Title: TG 18:2_42:8

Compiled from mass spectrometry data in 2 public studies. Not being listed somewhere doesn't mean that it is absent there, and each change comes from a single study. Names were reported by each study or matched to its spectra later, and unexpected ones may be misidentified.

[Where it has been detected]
- liver (Mus musculus): 1 study
- liver tumor (Mus musculus): 1 study

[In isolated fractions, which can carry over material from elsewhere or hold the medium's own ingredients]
- SH-SY5Y cells, endolysosomes (Homo sapiens): 1 study